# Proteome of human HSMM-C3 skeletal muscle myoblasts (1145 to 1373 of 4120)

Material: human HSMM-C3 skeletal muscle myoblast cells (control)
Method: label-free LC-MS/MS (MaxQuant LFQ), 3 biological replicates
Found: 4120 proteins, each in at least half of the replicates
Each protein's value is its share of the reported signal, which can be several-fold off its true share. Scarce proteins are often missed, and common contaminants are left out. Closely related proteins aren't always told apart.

CTSC [P53634]: 100 ppm; SPCS1 [Q9Y6A9]: 100 ppm; DKC1 [O60832]: 100 ppm; JAKMIP1/JAKMIP3 [Q96N16]: 100 ppm; PRAF2 [O60831]: 100 ppm; PBRM1 [Q86U86]: 100 ppm; DST [Q03001]: 100 ppm; EIF3E [P60228]: 100 ppm; ANP32B [Q92688]: 100 ppm; COPS3 [Q9UNS2]: 100 ppm; METAP1 [P53582]: 100 ppm; MSH6 [P52701]: 100 ppm; ACSL4 [O60488]: 100 ppm; HEATR1 [Q9H583]: 100 ppm; KPNA2 [P52292]: 100 ppm; ADAM9 [Q13443]: 100 ppm.
ACOX1 [Q15067]: 100 ppm; RRP12 [Q5JTH9]: 100 ppm; ATP5ME [P56385]: 100 ppm; LMF2 [Q9BU23]: 100 ppm; CPSF1 [Q10570]: 100 ppm; PTMA [P06454]: 100 ppm; NCAPD2 [Q15021]: 100 ppm; BCAS2 [O75934]: 100 ppm; CTBP2 [P56545]: 100 ppm; SMARCE1 [Q969G3]: 100 ppm; MRPS22 [P82650]: 100 ppm; EIF3H [O15372]: 100 ppm; PSMB6 [P28072]: 100 ppm; ERGIC1 [Q969X5]: 100 ppm; UBA2 [Q9UBT2]: 100 ppm; COX6C [P09669]: 100 ppm.
NPTN [Q9Y639]: 100 ppm; RMDN1 [Q96DB5]: 100 ppm; PLS3 [P13797]: 100 ppm; ZYX [Q15942]: 100 ppm; FAM162A [Q96A26]: 100 ppm; PPM1G [O15355]: 100 ppm; RAB11FIP1 [Q6WKZ4]: 100 ppm; SSBP1 [Q04837]: 99 ppm; NT5DC2 [Q9H857]: 99 ppm; EXOSC10 [Q01780]: 99 ppm; MRPL37 [Q9BZE1]: 99 ppm; PIGS [Q96S52]: 99 ppm; HMOX2 [P30519]: 99 ppm; SPCS3 [P61009]: 99 ppm; ME2 [P23368]: 99 ppm; HDAC4 [P56524]: 98 ppm.
CDKN2A [P42771]: 97 ppm; MRPS27 [Q92552]: 97 ppm; RPA1 [P27694]: 97 ppm; PALM2AKAP2 [Q9Y2D5]: 97 ppm; FNDC3A [Q9Y2H6]: 97 ppm; PES1 [O00541]: 97 ppm; PFAS [O15067]: 97 ppm; GPAT3 [Q53EU6]: 97 ppm; NDUFB10 [O96000]: 96 ppm; ABCE1 [P61221]: 96 ppm; TRIP12 [Q14669]: 96 ppm; KLC1 [Q07866]: 96 ppm; SAFB2 [Q14151]: 96 ppm; AGPAT5 [Q9NUQ2]: 96 ppm; SUPT16H [Q9Y5B9]: 96 ppm; DNM2 [P50570]: 96 ppm.
EIF5 [P55010]: 95 ppm; PAFAH1B1 [P43034]: 95 ppm; OLA1 [Q9NTK5]: 95 ppm; CUL4B [Q13620]: 95 ppm; RCC2 [Q9P258]: 95 ppm; MXRA7 [P84157]: 95 ppm; MRPL24 [Q96A35]: 95 ppm; SYMPK [Q92797]: 94 ppm; CPSF7 [Q8N684]: 94 ppm; G3BP2 [Q9UN86]: 94 ppm; PRPF3 [O43395]: 94 ppm; XAB2 [Q9HCS7]: 94 ppm; PYCR1 [P32322]: 94 ppm; DNAJC3 [Q13217]: 94 ppm; SLC25A12 [O75746]: 94 ppm; PRP4K [Q13523]: 94 ppm.
ALCAM [Q13740]: 93 ppm; MMUT [P22033]: 93 ppm; PON2 [Q15165]: 93 ppm; SEH1L [Q96EE3]: 93 ppm; NDUFA8 [P51970]: 93 ppm; POLDIP3 [Q9BY77]: 93 ppm; UBE2N/UBE2NL [P61088]: 93 ppm; SIN3A [Q96ST3]: 93 ppm; COPS2 [P61201]: 93 ppm; GPX1 [P07203]: 93 ppm; MME [P08473]: 93 ppm; RPL37 [P61927]: 93 ppm; RHOG [P84095]: 93 ppm; PLXNB2 [O15031]: 92 ppm; ADH5 [P11766]: 92 ppm; NDUFA9 [Q16795]: 92 ppm.
EEA1 [Q15075]: 92 ppm; DYNC1I2 [Q13409]: 92 ppm; GPX8 [Q8TED1]: 92 ppm; BRD4 [O60885]: 92 ppm; DLD [P09622]: 92 ppm; TAP2 [Q03519]: 92 ppm; LARP1 [Q6PKG0]: 92 ppm; FLII [Q13045]: 92 ppm; AHCTF1 [Q8WYP5]: 92 ppm; HSP90AB2P [Q58FF8]: 92 ppm; CDK5RAP3 [Q96JB5]: 92 ppm; DDX50 [Q9BQ39]: 92 ppm; MESD [Q14696]: 91 ppm; COQ6 [Q9Y2Z9]: 91 ppm; HIBADH [P31937]: 91 ppm; PALLD [Q8WX93]: 91 ppm.
FTSJ3 [Q8IY81]: 91 ppm; VPS29 [Q9UBQ0]: 91 ppm; UBE2I [P63279]: 91 ppm; TXNL1 [O43396]: 90 ppm; PDLIM5 [Q96HC4]: 90 ppm; M6PR [P20645]: 90 ppm; PDS5A [Q29RF7]: 90 ppm; IRF2BPL [Q9H1B7]: 90 ppm; AAAS [Q9NRG9]: 90 ppm; FARSA [Q9Y285]: 90 ppm; KDM1A [O60341]: 90 ppm; MAN2B1 [O00754]: 90 ppm; PSMB7 [Q99436]: 89 ppm; ASNS [P08243]: 89 ppm; EMC2 [Q15006]: 89 ppm; GATAD2A [Q86YP4]: 89 ppm.
DHRS7 [Q9Y394]: 89 ppm; SLC2A1 [P11166]: 89 ppm; LOXL4 [Q96JB6]: 89 ppm; EHD1 [Q9H4M9]: 89 ppm; MRPL15 [Q9P015]: 88 ppm; DNAJA1 [P31689]: 88 ppm; NCOA5 [Q9HCD5]: 88 ppm; TNKS1BP1 [Q9C0C2]: 88 ppm; DDX24 [Q9GZR7]: 88 ppm; ATP1B1 [P05026]: 88 ppm; RBM4 [Q9BWF3]: 88 ppm; TOMM22 [Q9NS69]: 88 ppm; RAD23B [P54727]: 87 ppm; BUD31 [P41223]: 87 ppm; MICAL2 [O94851]: 87 ppm; RIF1 [Q5UIP0]: 87 ppm.
SAE1 [Q9UBE0]: 87 ppm; NANS [Q9NR45]: 86 ppm; ENG [P17813]: 86 ppm; TRA2A [Q13595]: 86 ppm; NCKAP1 [Q9Y2A7]: 86 ppm; CSTF3 [Q12996]: 86 ppm; HAT1 [O14929]: 86 ppm; PXN [P49023]: 85 ppm; ARPC1A [Q92747]: 85 ppm; DPM3 [Q9P2X0]: 85 ppm; DOCK6 [Q96HP0]: 85 ppm; VRK1 [Q99986]: 85 ppm; POLDIP2 [Q9Y2S7]: 85 ppm; LAMP2 [P13473]: 85 ppm; NAMPT [P43490]: 85 ppm; NUP54 [Q7Z3B4]: 85 ppm.
USO1 [O60763]: 85 ppm; SCRIB [Q14160]: 84 ppm; THBS1 [P07996]: 84 ppm; NUP37 [Q8NFH4]: 84 ppm; OSBPL8 [Q9BZF1]: 84 ppm; RRAS [P10301]: 84 ppm; DNM1L [O00429]: 84 ppm; CTPS1 [P17812]: 84 ppm; RFC4 [P35249]: 83 ppm; GLB1 [P16278]: 83 ppm; ATP5MJ [P56378]: 83 ppm; MPDU1 [O75352]: 83 ppm; TM9SF4 [Q92544]: 83 ppm; IPO9 [Q96P70]: 83 ppm; MRPS7 [Q9Y2R9]: 83 ppm; WDR5 [P61964]: 83 ppm.
RAB35 [Q15286]: 83 ppm; PTCD3 [Q96EY7]: 83 ppm; NNMT [P40261]: 83 ppm; CNPY3 [Q9BT09]: 82 ppm; DDX27 [Q96GQ7]: 82 ppm; MRPL39 [Q9NYK5]: 82 ppm; CLPTM1 [O96005]: 82 ppm; AQR [O60306]: 82 ppm; FIP1L1 [Q6UN15]: 82 ppm; KPNA4 [O00629]: 81 ppm; BCOR [Q6W2J9]: 81 ppm; CAMK2D [Q13557]: 81 ppm; ZNF326 [Q5BKZ1]: 81 ppm; DBNL [Q9UJU6]: 81 ppm; SPARC [P09486]: 81 ppm; UBE2L3 [P68036]: 81 ppm.
EIF4H [Q15056]: 81 ppm; CTCF [P49711]: 81 ppm; NUP50 [Q9UKX7]: 81 ppm; TAP1 [Q03518]: 81 ppm; MRPL44 [Q9H9J2]: 81 ppm; CSTF1 [Q05048]: 81 ppm; INTS7 [Q9NVH2]: 81 ppm; LSM8 [O95777]: 81 ppm; GLYR1 [Q49A26]: 80 ppm; HDAC1 [Q13547]: 80 ppm; ACOX3 [O15254]: 80 ppm; NPC2 [P61916]: 80 ppm; CPNE1 [Q99829]: 80 ppm; GMPS [P49915]: 80 ppm; USP14 [P54578]: 80 ppm; LEMD2 [Q8NC56]: 80 ppm.
UBA6 [A0AVT1]: 79 ppm; PBXIP1 [Q96AQ6]: 79 ppm; WDR82 [Q6UXN9]: 79 ppm; DDX42 [Q86XP3]: 79 ppm; MTX2 [O75431]: 79 ppm; MCU [Q8NE86]: 79 ppm; GNAT1/GNAT3/GNAT2 [P11488]: 79 ppm; TLE3 [Q04726]: 78 ppm; KPNA6 [O60684]: 78 ppm; PPP1R12A [O14974]: 78 ppm; FNDC3B [Q53EP0]: 78 ppm; SNX3 [O60493]: 78 ppm; SCAMP1 [O15126]: 78 ppm; TMED4 [Q7Z7H5]: 78 ppm; CPSF2 [Q9P2I0]: 78 ppm; RAD21 [O60216]: 78 ppm.
EEF1B2 [P24534]: 78 ppm; SCAMP3 [O14828]: 78 ppm; SCRN1 [Q12765]: 78 ppm; PICALM [Q13492]: 78 ppm; MAD1L1 [Q9Y6D9]: 78 ppm.